**Pcdha9 (Protocadherin alpha-9), Mus musculus [Q91Y11]**

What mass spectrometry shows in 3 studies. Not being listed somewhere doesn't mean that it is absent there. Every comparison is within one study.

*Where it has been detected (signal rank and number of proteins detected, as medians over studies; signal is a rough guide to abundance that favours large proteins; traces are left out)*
- cortical neurons; rank 2800 of 4700 (1 study)
- primary neurons; rank 4200 of 9200 (1 study)
- brain; rank 5000 of 7600 (1 study)